**Drosophila melanogaster SLC5A11 GH19970p [Q9VLR8]**

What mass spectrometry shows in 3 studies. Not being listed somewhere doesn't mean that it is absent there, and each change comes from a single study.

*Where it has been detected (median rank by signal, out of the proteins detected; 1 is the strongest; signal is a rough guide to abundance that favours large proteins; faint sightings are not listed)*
male accessory gland | rank 750 of 1600 (1 study)
prepupa | rank 4200 of 6900 (1 study)

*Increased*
Drosophila melanogaster prepupae; Lsp2 knockdown vs control: 1.6x (n=6)

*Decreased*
dissected guts of adult male Drosophila melanogaster; P. entomophila infection (6 h) vs uninfected: quantified only in male uninfected (n=5)
dissected guts of adult male Drosophila melanogaster; P. entomophila infection (16 h) vs uninfected: quantified only in male uninfected (n=5)
dissected guts of adult female Drosophila melanogaster; P. entomophila infection (16 h) vs uninfected: quantified only in female uninfected (n=5)